== Proteome of a bioreactor-grown scurvy grass (Cochlearia danica) cell culture (1 to 216 of 2598) ==

Undifferentiated cells of scurvy grass, a salt-tolerant plant of the cabbage family, were grown in bioreactors as a candidate food ingredient and then lyophilized. Whole-cell protein from several culture samples was analysed together. Peptides were matched to reviewed proteins from the Brassicaceae family, mostly of Arabidopsis thaliana.

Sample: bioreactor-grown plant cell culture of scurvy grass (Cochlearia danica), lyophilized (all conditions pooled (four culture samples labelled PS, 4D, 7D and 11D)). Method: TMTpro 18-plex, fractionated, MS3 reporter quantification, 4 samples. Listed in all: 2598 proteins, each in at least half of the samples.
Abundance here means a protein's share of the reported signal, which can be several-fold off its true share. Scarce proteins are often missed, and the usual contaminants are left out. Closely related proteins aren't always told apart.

rank	gene	accession	protein name	matched species	share (%)
1	A1	P0DH99	Elongation factor 1-alpha 1	Arabidopsis thaliana	1.3
2	LOS1	Q9ASR1	Elongation factor 2	Arabidopsis thaliana	0.94
3	BIP1	Q9LKR3	Heat shock 70 kDa protein BIP1	Arabidopsis thaliana	0.5
4	RPS4B	P49204	Small ribosomal subunit protein eS4y	Arabidopsis thaliana	0.48
5	CCT6A	Q9M888	T-complex protein 1 subunit zeta 1	Arabidopsis thaliana	0.42
6	At5g08680	Q9C5A9	ATP synthase subunit beta-3, mitochondrial	Arabidopsis thaliana	0.41
7	SUS1	P49040	Sucrose synthase 1	Arabidopsis thaliana	0.4
8	At2g20420	O82662	Succinate--CoA ligase [ADP-forming] subunit beta, mitochondrial	Arabidopsis thaliana	0.39
9	ARF1	P36397	ADP-ribosylation factor 1	Arabidopsis thaliana	0.39
10	AVP1	P31414	Pyrophosphate-energized vacuolar membrane proton pump 1	Arabidopsis thaliana	0.37
11	CCT1	P28769	T-complex protein 1 subunit alpha	Arabidopsis thaliana	0.36
12	CCT2	Q940P8	T-complex protein 1 subunit beta	Arabidopsis thaliana	0.35
13	RPL11B	P42794	Large ribosomal subunit protein uL5y/uL5x/uL5w	Arabidopsis thaliana	0.35
14	RPT1A	Q9SSB5	26S proteasome regulatory subunit 7 homolog A	Arabidopsis thaliana	0.35
15	CICDH	Q9SRZ6	Cytosolic isocitrate dehydrogenase [NADP]	Arabidopsis thaliana	0.34
16	FKBP62	Q38931	Peptidyl-prolyl cis-trans isomerase FKBP62	Arabidopsis thaliana	0.34
17	At3g58610	Q05758	Ketol-acid reductoisomerase, chloroplastic	Arabidopsis thaliana	0.34
18	FIB1	Q9FEF8	rRNA 2'-O-methyltransferase fibrillarin 1	Arabidopsis thaliana	0.33
19	FBA8	Q9LF98	Fructose-bisphosphate aldolase 8, cytosolic	Arabidopsis thaliana	0.32
20	RPP0B	Q42112	Large ribosomal subunit protein uL10y	Arabidopsis thaliana	0.32
21	HSP70-1	P22953	Heat shock 70 kDa protein 1	Arabidopsis thaliana	0.31
22	ADH1	P06525	Alcohol dehydrogenase class-P	Arabidopsis thaliana	0.3
23	RPSaA	Q08682	Small ribosomal subunit protein uS2z	Arabidopsis thaliana	0.3
24	CCT4	Q9LV21	T-complex protein 1 subunit delta	Arabidopsis thaliana	0.29
25	RAN1	P41916	GTP-binding nuclear protein Ran-1	Arabidopsis thaliana	0.29
26	At1g78850	Q9ZVA4	EP1-like glycoprotein 3	Arabidopsis thaliana	0.29
27	MS1	O50008	5-methyltetrahydropteroyltriglutamate--homocysteine methyltransferase 1	Arabidopsis thaliana	0.29
28	CCT7	Q9SF16	T-complex protein 1 subunit eta	Arabidopsis thaliana	0.29
29	PAG1	O23715	Proteasome subunit alpha type-3	Arabidopsis thaliana	0.29
30	CCT3	Q84WV1	T-complex protein 1 subunit gamma	Arabidopsis thaliana	0.28
31	PGK3	Q9SAJ4	Phosphoglycerate kinase 3, cytosolic	Arabidopsis thaliana	0.28
32	CTIMC	P48491	Triosephosphate isomerase, cytosolic	Arabidopsis thaliana	0.28
33	ACO1	Q42560	Aconitate hydratase 1	Arabidopsis thaliana	0.27
34	RPS8A	Q93VG5	Small ribosomal subunit protein eS8z	Arabidopsis thaliana	0.27
35	TUFA	Q9ZT91	Elongation factor Tu, mitochondrial	Arabidopsis thaliana	0.26
36	RPS3B	Q9M339	Small ribosomal subunit protein uS3y	Arabidopsis thaliana	0.26
37	MPPbeta	Q42290	Probable mitochondrial-processing peptidase subunit beta, mitochondrial	Arabidopsis thaliana	0.25
38	At3g13860	Q93ZM7	Chaperonin CPN60-like 2, mitochondrial	Arabidopsis thaliana	0.25
39	APX1	Q05431	L-ascorbate peroxidase 1, cytosolic	Arabidopsis thaliana	0.25
40	At2g21870	Q9SJ12	Probable ATP synthase 24 kDa subunit, mitochondrial	Arabidopsis thaliana	0.25
41	At3g52300	Q9FT52	ATP synthase subunit d, mitochondrial	Arabidopsis thaliana	0.25
42	CCT8	Q94K05	T-complex protein 1 subunit theta	Arabidopsis thaliana	0.24
43	At4g31490	Q9SV20	Coatomer subunit beta-2	Arabidopsis thaliana	0.24
44	RPL23A	P49690	Large ribosomal subunit protein uL14x/uL14z/uL14y	Arabidopsis thaliana	0.23
45	CAND1	Q8L5Y6	Cullin-associated NEDD8-dissociated protein 1	Arabidopsis thaliana	0.23
46	ALATS	P36428	Alanine--tRNA ligase	Arabidopsis thaliana	0.23
47	EBP1	Q96327	ERBB-3 BINDING PROTEIN 1	Arabidopsis thaliana	0.22
48	RH56	Q9LFN6	DEAD-box ATP-dependent RNA helicase 56	Arabidopsis thaliana	0.22
49	At1g74260	Q9M8D3	Probable phosphoribosylformylglycinamidine synthase, chloroplastic/mitochondrial	Arabidopsis thaliana	0.22
50	RPS24A	Q9SS17	Small ribosomal subunit protein eS24z	Arabidopsis thaliana	0.22
51	HSP90-7	Q9STX5	Endoplasmin homolog	Arabidopsis thaliana	0.22
52	RPS17A	P49205	Small ribosomal subunit protein eS17z	Arabidopsis thaliana	0.22
53	At4g24830	Q9SZX3	Argininosuccinate synthase, chloroplastic	Arabidopsis thaliana	0.21
54	CARB	Q42601	Carbamoyl phosphate synthase arginine-specific large chain, chloroplastic	Arabidopsis thaliana	0.21
55	NAA15	Q8VZM1	N-terminal acetyltransferase A complex auxiliary subunit NAA15	Arabidopsis thaliana	0.21
56	PAD2	O24616	Proteasome subunit alpha type-7-B	Arabidopsis thaliana	0.21
57	MS2	Q9SRV5	5-methyltetrahydropteroyltriglutamate--homocysteine methyltransferase 2	Arabidopsis thaliana	0.21
58	TUBB4	P24636	Tubulin beta-4 chain	Arabidopsis thaliana	0.21
59	RPL23AB	Q9M3C3	Large ribosomal subunit protein uL23y	Arabidopsis thaliana	0.21
60	NSF	Q9M0Y8	Vesicle-fusing ATPase	Arabidopsis thaliana	0.21
61	RPS11C	P42733	Small ribosomal subunit protein uS17x	Arabidopsis thaliana	0.2
62	P35480	P35480	Chaperonin CPN60, mitochondrial	Brassica napus	0.2
63	SUS4	Q9LXL5	Sucrose synthase 4	Arabidopsis thaliana	0.2
64	IIL1	Q94AR8	3-isopropylmalate dehydratase large subunit, chloroplastic	Arabidopsis thaliana	0.2
65	DTC	Q9C5M0	Mitochondrial dicarboxylate/tricarboxylate transporter DTC	Arabidopsis thaliana	0.2
66	CML13	Q94AZ4	Probable calcium-binding protein CML13	Arabidopsis thaliana	0.2
67	GLT1	Q9LV03	Glutamate synthase 1 [NADH], chloroplastic	Arabidopsis thaliana	0.2
68	KAB1	O23016	Probable voltage-gated potassium channel subunit beta	Arabidopsis thaliana	0.2
69	HSP90-3	P51818	Heat shock protein 90-3	Arabidopsis thaliana	0.2
70	GDI1	Q96254	Guanosine nucleotide diphosphate dissociation inhibitor 1	Arabidopsis thaliana	0.2
71	At1g52360	Q9C827	Coatomer subunit beta'-2	Arabidopsis thaliana	0.2
72	RIN1	Q9FMR9	RuvB-like protein 1	Arabidopsis thaliana	0.2
73	RPS9B	Q9LXG1	Small ribosomal subunit protein uS4z	Arabidopsis thaliana	0.19
74	ENO2	P25696	Bifunctional enolase 2/transcriptional activator	Arabidopsis thaliana	0.19
75	NTF2B	Q9C7F5	Nuclear transport factor 2B	Arabidopsis thaliana	0.19
76	CCT5	O04450	T-complex protein 1 subunit epsilon	Arabidopsis thaliana	0.19
77	RPL12A	P50883	Large ribosomal subunit protein uL11z	Arabidopsis thaliana	0.18
78	At1g07660	P59259	Histone H4	Arabidopsis thaliana	0.18
79	CPN20	O65282	20 kDa chaperonin, chloroplastic	Arabidopsis thaliana	0.18
80	THRRS	O04630	Threonine--tRNA ligase, mitochondrial 1	Arabidopsis thaliana	0.18
81	CAM1	P0DH95	Calmodulin-1	Arabidopsis thaliana	0.18
82	LON1	P93655	Lon protease homolog 1, mitochondrial	Arabidopsis thaliana	0.18
83	RPS18A	P34788	Small ribosomal subunit protein uS13z/uS13y/uS13x	Arabidopsis thaliana	0.18
84	MDAR1	Q9LFA3	Monodehydroascorbate reductase 1, peroxisomal	Arabidopsis thaliana	0.18
85	YchF1	Q9SA73	Obg-like ATPase 1	Arabidopsis thaliana	0.18
86	RPL5A	Q8LBI1	Large ribosomal subunit protein uL18z	Arabidopsis thaliana	0.17
87	RPL18C	Q940B0	Large ribosomal subunit protein eL18x	Arabidopsis thaliana	0.17
88	CLPB3	Q9LF37	Chaperone protein ClpB3, chloroplastic	Arabidopsis thaliana	0.17
89	NIFS1	O49543	Cysteine desulfurase, mitochondrial	Arabidopsis thaliana	0.17
90	At5g27470	Q39230	Serine--tRNA ligase, cytoplasmic	Arabidopsis thaliana	0.17
91	PAE11	Q9FH82	Pectin acetylesterase 11	Arabidopsis thaliana	0.17
92	RNR1	Q9SJ20	Ribonucleoside-diphosphate reductase large subunit	Arabidopsis thaliana	0.17
93	RPN3A	Q9LNU4	26S proteasome non-ATPase regulatory subunit 3 homolog A	Arabidopsis thaliana	0.17
94	ACT2	Q96292	Actin-2	Arabidopsis thaliana	0.17
95	BIG5	F4IXW2	Brefeldin A-inhibited guanine nucleotide-exchange protein 5	Arabidopsis thaliana	0.17
96	MPT3	Q9FMU6	Mitochondrial phosphate carrier protein 3, mitochondrial	Arabidopsis thaliana	0.17
97	ABCF1	Q9FJH6	ABC transporter F family member 1	Arabidopsis thaliana	0.17
98	ACO3	Q9SIB9	Aconitate hydratase 3, mitochondrial	Arabidopsis thaliana	0.17
99	At3g62120	Q9M1R2	Proline--tRNA ligase, cytoplasmic	Arabidopsis thaliana	0.17
100	At2g40290	Q9SIZ2	Eukaryotic translation initiation factor 2 subunit alpha homolog	Arabidopsis thaliana	0.16
101	UBA2	P92974	Ubiquitin-activating enzyme E1 2	Arabidopsis thaliana	0.16
102	RTNLB1	Q9SUR3	Reticulon-like protein B1	Arabidopsis thaliana	0.16
103	PAF1	P34066	Proteasome subunit alpha type-1-A	Arabidopsis thaliana	0.16
104	TSN1	Q8VZG7	Ribonuclease TUDOR 1	Arabidopsis thaliana	0.16
105	SAHH1	O23255	Adenosylhomocysteinase 1	Arabidopsis thaliana	0.16
106	RPL4A	Q9SF40	Large ribosomal subunit protein uL4z	Arabidopsis thaliana	0.16
107	PAC1	O81148	Proteasome subunit alpha type-4-A	Arabidopsis thaliana	0.16
108	ALPHAC-AD	Q8LPK4	AP-2 complex subunit alpha-2	Arabidopsis thaliana	0.16
109	RPT5A	Q9SEI2	26S proteasome regulatory subunit 6A homolog A	Arabidopsis thaliana	0.16
110	At2g33210	Q8L7B5	Chaperonin CPN60-like 1, mitochondrial	Arabidopsis thaliana	0.16
111	ADH2	Q96533	Alcohol dehydrogenase class-3	Arabidopsis thaliana	0.16
112	At5g26710	O82462	Glutamate--tRNA ligase, cytoplasmic	Arabidopsis thaliana	0.15
113	PAE1	O81149	Proteasome subunit alpha type-5-A	Arabidopsis thaliana	0.15
114	RPS12A	Q9S9P1	Small ribosomal subunit protein eS12z	Arabidopsis thaliana	0.15
115	NSN1	Q9M8Z5	Guanine nucleotide-binding protein-like NSN1	Arabidopsis thaliana	0.15
116	HSP70-10	Q9LDZ0	Heat shock 70 kDa protein 10, mitochondrial	Arabidopsis thaliana	0.15
117	ATPA	P92549	ATP synthase subunit alpha, mitochondrial	Arabidopsis thaliana	0.15
118	ILA	F4I893	Protein ILITYHIA	Arabidopsis thaliana	0.15
119	atpB	A4QK25	ATP synthase subunit beta, chloroplastic	Arabis hirsuta	0.15
120	PVA11	Q8VZ95	Vesicle-associated protein 1-1	Arabidopsis thaliana	0.15
121	CRT2	Q38858	Calreticulin-2	Arabidopsis thaliana	0.15
122	GRF10	P48347	14-3-3-like protein GF14 epsilon	Arabidopsis thaliana	0.15
123	BRR2A	Q9SYP1	DExH-box ATP-dependent RNA helicase DExH12	Arabidopsis thaliana	0.15
124	RPL36AA	O23290	Large ribosomal subunit protein eL42z/eL42y	Arabidopsis thaliana	0.15
125	HSP90-5	Q9SIF2	Heat shock protein 90-5, chloroplastic	Arabidopsis thaliana	0.14
126	GSTU25	Q9SHH7	Glutathione S-transferase U25	Arabidopsis thaliana	0.14
127	PGM2	Q9M9K1	Probable 2,3-bisphosphoglycerate-independent phosphoglycerate mutase 2	Arabidopsis thaliana	0.14
128	VSR1	P93026	Vacuolar-sorting receptor 1	Arabidopsis thaliana	0.14
129	EMB1027	O23247	Arginine--tRNA ligase, chloroplastic/mitochondrial	Arabidopsis thaliana	0.14
130	CRT1	O04151	Calreticulin-1	Arabidopsis thaliana	0.14
131	ARP2	P22738	Large ribosomal subunit protein uL3y	Arabidopsis thaliana	0.14
132	ANN2	Q9XEE2	Annexin D2	Arabidopsis thaliana	0.14
133	NRP2	Q8LC68	NAP1-related protein 2	Arabidopsis thaliana	0.14
134	At4g34450	Q0WW26	Coatomer subunit gamma	Arabidopsis thaliana	0.13
135	LPD2	Q9M5K2	Dihydrolipoyl dehydrogenase 2, mitochondrial	Arabidopsis thaliana	0.13
136	XPO1	Q9SMV6	Protein EXPORTIN 1A	Arabidopsis thaliana	0.13
137	PGM1	O04499	2,3-bisphosphoglycerate-independent phosphoglycerate mutase 1	Arabidopsis thaliana	0.13
138	GDH1	Q43314	Glutamate dehydrogenase 1	Arabidopsis thaliana	0.13
139	RPS19A	Q9SGA6	Small ribosomal subunit protein eS19z	Arabidopsis thaliana	0.13
140	OASC	Q43725	Cysteine synthase, mitochondrial	Arabidopsis thaliana	0.13
141	BTR1	Q9LZ82	Protein BTR1	Arabidopsis thaliana	0.13
142	At1g29670	Q9C7N4	GDSL esterase/lipase At1g29670	Arabidopsis thaliana	0.13
143	VHA-A	O23654	V-type proton ATPase catalytic subunit A	Arabidopsis thaliana	0.13
144	RRP5	F4J8K6	rRNA biogenesis protein RRP5	Arabidopsis thaliana	0.13
145	RHM1	Q9SYM5	Trifunctional UDP-glucose 4,6-dehydratase/UDP-4-keto-6-deoxy-D-glucose 3,5-epimerase/UDP-4-keto-L-rhamnose-reductase RHM1	Arabidopsis thaliana	0.13
146	RPN6	Q9LP45	26S proteasome non-ATPase regulatory subunit 11 homolog	Arabidopsis thaliana	0.13
147	SHM3	Q94JQ3	Serine hydroxymethyltransferase 3, chloroplastic	Arabidopsis thaliana	0.13
148	RH38	Q93ZG7	DEAD-box ATP-dependent RNA helicase 38	Arabidopsis thaliana	0.13
149	EIF(ISO)4G1	Q93ZT6	Eukaryotic translation initiation factor isoform 4G-1	Arabidopsis thaliana	0.13
150	GLDP1	Q94B78	Glycine dehydrogenase (decarboxylating) 1, mitochondrial	Arabidopsis thaliana	0.13
151	TPP2	F4JVN6	Tripeptidyl-peptidase 2	Arabidopsis thaliana	0.13
152	CNX1	P29402	Calnexin homolog 1	Arabidopsis thaliana	0.13
153	RPS13A	P59223	Small ribosomal subunit protein uS15z	Arabidopsis thaliana	0.13
154	ALDH12A1	Q8VZC3	Delta-1-pyrroline-5-carboxylate dehydrogenase 12A1, mitochondrial	Arabidopsis thaliana	0.13
155	ACX3	P0CZ23	Acyl-coenzyme A oxidase 3, peroxisomal	Arabidopsis thaliana	0.13
156	LTA3	Q0WQF7	Dihydrolipoyllysine-residue acetyltransferase component 1 of pyruvate dehydrogenase complex, mitochondrial	Arabidopsis thaliana	0.13
157	bkr2	Q93X67	3-oxoacyl-[acyl-carrier-protein] reductase 2, chloroplastic	Brassica napus	0.12
158	At3g06530	Q9C8Z4	Uncharacterized protein At3g06530	Arabidopsis thaliana	0.12
159	GSTU19	Q9ZRW8	Glutathione S-transferase U19	Arabidopsis thaliana	0.12
160	ARP1	P17094	Large ribosomal subunit protein uL3z	Arabidopsis thaliana	0.12
161	RPS6B	P51430	Small ribosomal subunit protein eS6y	Arabidopsis thaliana	0.12
162	RPT6A	Q9C5U3	26S proteasome regulatory subunit 8 homolog A	Arabidopsis thaliana	0.12
163	MCM5	O80786	DNA replication licensing factor MCM5	Arabidopsis thaliana	0.12
164	RPL35A	Q9SF53	Large ribosomal subunit protein uL29z	Arabidopsis thaliana	0.12
165	XI-K	F4K5J1	Myosin-17	Arabidopsis thaliana	0.12
166	EIF4A3	Q94A52	Eukaryotic initiation factor 4A-III homolog	Arabidopsis thaliana	0.12
167	At2g33840	Q8S9J2	Tyrosine--tRNA ligase 1, cytoplasmic	Arabidopsis thaliana	0.12
168	UPF1	Q9FJR0	Regulator of nonsense transcripts 1 homolog	Arabidopsis thaliana	0.12
169	At3g11710	Q9ZPI1	Lysine--tRNA ligase, cytoplasmic	Arabidopsis thaliana	0.12
170	HSP70-17	F4JMJ1	Heat shock 70 kDa protein 17	Arabidopsis thaliana	0.12
171	TOL1	Q9LFL3	TOM1-like protein 1	Arabidopsis thaliana	0.12
172	At5g19510	Q9SCX3	Elongation factor 1-beta 2	Arabidopsis thaliana	0.12
173	PAB1	O23708	Proteasome subunit alpha type-2-A	Arabidopsis thaliana	0.12
174	UPL3	Q6WWW4	E3 ubiquitin-protein ligase UPL3	Arabidopsis thaliana	0.12
175	CBF5	Q9LD90	H/ACA ribonucleoprotein complex subunit 4	Arabidopsis thaliana	0.12
176	SAR1B	Q01474	Small COPII coat GTPase SAR1B	Arabidopsis thaliana	0.12
177	GRF2	Q01525	14-3-3-like protein GF14 omega	Arabidopsis thaliana	0.12
178	NUA	A4GSN8	Nuclear-pore anchor	Arabidopsis thaliana	0.12
179	TIF3A1	Q9LD55	Eukaryotic translation initiation factor 3 subunit A	Arabidopsis thaliana	0.12
180	PURA	Q96529	Adenylosuccinate synthetase, chloroplastic	Arabidopsis thaliana	0.12
181	ALDH6B2	Q0WM29	Methylmalonate-semialdehyde dehydrogenase [acylating], mitochondrial	Arabidopsis thaliana	0.12
182	At2g19940	Q93Z70	Probable N-acetyl-gamma-glutamyl-phosphate reductase, chloroplastic	Arabidopsis thaliana	0.12
183	TIF3I1	Q38884	Eukaryotic translation initiation factor 3 subunit I	Arabidopsis thaliana	0.11
184	RPL18AB	P51418	Large ribosomal subunit protein eL20y	Arabidopsis thaliana	0.11
185	UBP12	Q9FPT1	Ubiquitin C-terminal hydrolase 12	Arabidopsis thaliana	0.11
186	IAR4	Q8H1Y0	Pyruvate dehydrogenase E1 component subunit alpha-2, mitochondrial	Arabidopsis thaliana	0.11
187	ASP5	P46248	Aspartate aminotransferase, chloroplastic	Arabidopsis thaliana	0.11
188	At4g13780	Q9SVN5	Methionine--tRNA ligase, cytoplasmic	Arabidopsis thaliana	0.11
189	MCM2	Q9LPD9	DNA replication licensing factor MCM2	Arabidopsis thaliana	0.11
190	At5g02570	Q9LZ45	Histone H2B.9	Arabidopsis thaliana	0.11
191	PKP2	Q9FLW9	Plastidial pyruvate kinase 2	Arabidopsis thaliana	0.11
192	OST48	Q944K2	Dolichyl-diphosphooligosaccharide--protein glycosyltransferase 48 kDa subunit	Arabidopsis thaliana	0.11
193	CLO	Q9LNC5	110 kDa U5 small nuclear ribonucleoprotein component CLO	Arabidopsis thaliana	0.11
194	At5g05010	Q93Y22	Coatomer subunit delta	Arabidopsis thaliana	0.11
195	AGO1	O04379	Protein argonaute 1	Arabidopsis thaliana	0.11
196	PAB4	O22173	Polyadenylate-binding protein 4	Arabidopsis thaliana	0.11
197	CBSX3	Q9LEV3	CBS domain-containing protein CBSX3, mitochondrial	Arabidopsis thaliana	0.11
198	RPN7	Q93Y35	26S proteasome non-ATPase regulatory subunit 6 homolog	Arabidopsis thaliana	0.11
199	GAD1	Q42521	Glutamate decarboxylase 1	Arabidopsis thaliana	0.11
200	HACL	Q9LF46	2-hydroxyacyl-CoA lyase	Arabidopsis thaliana	0.11
201	TIF3E1	Q9C5Z3	Eukaryotic translation initiation factor 3 subunit E	Arabidopsis thaliana	0.11
202	At2g34160	O22969	Uncharacterized protein At2g34160	Arabidopsis thaliana	0.11
203	DAPF	Q9LFG2	Diaminopimelate epimerase, chloroplastic	Arabidopsis thaliana	0.11
204	MCM7	P43299	DNA replication licensing factor MCM7	Arabidopsis thaliana	0.11
205	NRPB1	P18616	DNA-directed RNA polymerase II subunit RPB1	Arabidopsis thaliana	0.11
206	BETAC-AD	O81742	Beta-adaptin-like protein C	Arabidopsis thaliana	0.11
207	RFC3	Q8VXX4	Replication factor C subunit 3	Arabidopsis thaliana	0.11
208	PDIL1-2	Q9SRG3	Protein disulfide isomerase-like 1-2	Arabidopsis thaliana	0.11
209	EMB1144	P57720	Chorismate synthase, chloroplastic	Arabidopsis thaliana	0.11
210	RH35	Q9LU46	DEAD-box ATP-dependent RNA helicase 35	Arabidopsis thaliana	0.11
211	MOR1	Q94FN2	Protein MOR1	Arabidopsis thaliana	0.11
212	HSP70-14	Q9S7C0	Heat shock 70 kDa protein 14	Arabidopsis thaliana	0.11
213	TIC40	Q9FMD5	Protein TIC 40, chloroplastic	Arabidopsis thaliana	0.11
214	RPS5A	Q9ZUT9	Small ribosomal subunit protein uS7z	Arabidopsis thaliana	0.11
215	VSR3	O80977	Vacuolar-sorting receptor 3	Arabidopsis thaliana	0.11
216	GAPCP2	Q5E924	Glyceraldehyde-3-phosphate dehydrogenase GAPCP2, chloroplastic	Arabidopsis thaliana	0.1

The most abundant proteins are the machinery of fast-growing cells: translation elongation factors, ribosomal proteins, seven of the eight CCT chaperonin subunits, and ER and cytosolic HSP70s. Carbon metabolism of heterotrophic culture is also prominent, with sucrose synthase, alcohol dehydrogenase, glycolytic enzymes and mitochondrial ATP synthase near the top. Protein names and gene symbols are those of the Arabidopsis homologues that matched, not of scurvy grass proteins themselves.